Title: Mus musculus Prolyl 3-hydroxylase 3 (P3h3)

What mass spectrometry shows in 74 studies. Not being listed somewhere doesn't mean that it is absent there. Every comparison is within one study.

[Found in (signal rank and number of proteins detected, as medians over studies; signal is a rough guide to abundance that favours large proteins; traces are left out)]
- lymph node fibroblastic reticular cells | rank 510 of 2800 (1 study)
- tenocytes | rank 820 of 6200 (1 study)
- forepaw | rank 840 of 3500 (1 study)
- calvarial osteoblasts | rank 1300 of 4800 (1 study)
- pericytes | rank 1300 of 5000 (1 study)
- skin fibroblasts | rank 1400 of 5400 (1 study)
- cochlea | rank 750 of 1500 (1 study)
- fibroblasts | rank 1800 of 6400 (2 studies, 710 to 2900)
- cancer-associated fibroblasts | rank 2000 of 5500 (1 study)
- lung fibroblasts | rank 2300 of 7100 (1 study)
- NIH-3T3 cells | rank 2000 of 5300 (6 studies, 1800 to 3800)
- tendon | rank 1400 of 2300 (1 study)
- pancreatic epithelial cells | rank 2100 of 5400 (1 study)
- cardiac outflow tract | rank 2400 of 6200 (1 study)
- embryonic fibroblasts | rank 2400 of 6500 (18 studies, middle half 1500 to 3600)
- back skin | rank 1800 of 3600 (1 study)
- skin | rank 2600 of 5500 (2 studies, 1300 to 3900)
- posterior presomitic mesoderm | rank 3100 of 7400 (1 study)
- somites | rank 3300 of 7500 (1 study)
- thoracic aorta | rank 3600 of 7900 (1 study)
- aorta | rank 2800 of 4800 (1 study)
- skeletal muscle | rank 3600 of 7500 (2 studies, 2700 to 4400)
- kidney | rank 3600 of 7500 (2 studies, 2700 to 4500)
- diaphragm | rank 3300 of 6100 (1 study)
- embryo head | rank 3900 of 7400 (1 study)
- stomach | rank 4300 of 8000 (2 studies, 3400 to 5100)
- sciatic nerve | rank 4000 of 7000 (3 studies, 1900 to 4700)
- ovary | rank 4300 of 7900 (1 study)
- cortical astrocytes | rank 4000 of 6500 (1 study)
- lung | rank 4200 of 6600 (5 studies, 3400 to 6700)
- colon | rank 4800 of 8700 (2 studies, 3900 to 5700)
- primary myoblasts | rank 4100 of 6000 (1 study)
- NSC-34 cells | rank 4300 of 6300 (1 study)
- ML-1 cells | rank 4800 of 7000 (1 study)

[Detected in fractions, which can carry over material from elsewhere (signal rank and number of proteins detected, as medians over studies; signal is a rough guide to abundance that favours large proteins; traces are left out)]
- primary myoblasts, cytoplasm | rank 530 of 3800 (1 study)
- embryonic fibroblasts, membranes | rank 650 of 3700 (1 study)

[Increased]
- angiotensin II infusion vs no angiotensin II, in control mice, in whole aorta of Srf-floxed mice treated with tamoxifen: 1.6× (n=6)
- Compound 27 Elovl1 inhibitor (5 days) vs vehicle, in cytoplasmic fraction of bone marrow cells from INR leukemic mice co-cultured with bone marrow endothelial cells: 1.6× (n=3)
- Compound 27 Elovl1 inhibitor (7 days) vs vehicle, in membrane fraction of bone marrow cells from INR leukemic mice co-cultured with bone marrow endothelial cells: 3.6× (n=3)
- Zbed6 knockout vs wild type, in C2C12 mouse myoblast cells: 7.5×
- Igf2 GGCT motif deletion vs wild type, in C2C12 mouse myoblast cell lysates: 6.8×
- T-cadherin siRNA vs control siRNA, in C2C12 mouse myotubes: 1.7× (n=4)
- DSS colitis day 10 vs healthy, in decellularized extracellular matrix of colon from mice: 1.9× (n=5)
- CYLD-deficient vs wild-type, day 3 of reprogramming, in mouse embryonic fibroblasts and early iPSC colonies during reprogramming with Yamanaka factors: 1.9× (n=3)
- 8 weeks high-fat diet vs 8 weeks regular chow, in epididymal visceral white adipose tissue of mice: 4× (n=5)
- 4 weeks high-fat diet then 4 weeks chow vs 8 weeks regular chow, in epididymal visceral white adipose tissue of mice: 2.4× (n=5)
- CDAHFD vs regular chow, in liver of mice: 1.6× (n=6)
- CCl4 vs olive oil control, in liver of male C57BL/6 mice: 2.1× (n=3)
- 32 °C vs 37 °C, both in 350 mOsm/l medium, in quiescent primary lung fibroblasts from mice, grown to confluence in culture: 1.6× (n=2)
- treated vs untreated, in proximal colon of mice: 1.7× (n=8)
- Pkp2 conditional knockout vs control, in right ventricle of mice: 1.6× (n=5)

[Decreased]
- day 3 vs day 0 of reprogramming, wild-type, in mouse embryonic fibroblasts and early iPSC colonies during reprogramming with Yamanaka factors: 2.9× (n=3)
- day 3 vs day 0 of reprogramming, CYLD-deficient, in mouse embryonic fibroblasts and early iPSC colonies during reprogramming with Yamanaka factors: 1.7× (n=3)
- NPLC0393 vs no NPLC0393, both with CCl4, in liver of male C57BL/6 mice: 1.7× (n=3)
- 450 mOsm/l medium vs 350 mOsm/l control, both at 37 °C, in quiescent primary lung fibroblasts from mice, grown to confluence in culture: 1.4× (n=2)
- low arginine vs normal arginine medium, both with DMSO, in mouse MBEC4 brain microvascular endothelial cells: quantified only in DMSO control (n=3)
- cycloheximide vs control, in mouse NIH/3T3 fibroblasts: 3.3× (n=4)
- 14-week-old vs 4-week-old females, in paw skin (dermis and epidermis) of C57BL/6J mice: 4.2× (n=4)
- 14-week-old vs 4-week-old females, in sciatic nerve of C57BL/6J mice: 2× (n=3)
- imiquimod with vehicle gel vs vehicle gel only, in back skin of adult mice: 1.5× (n=6)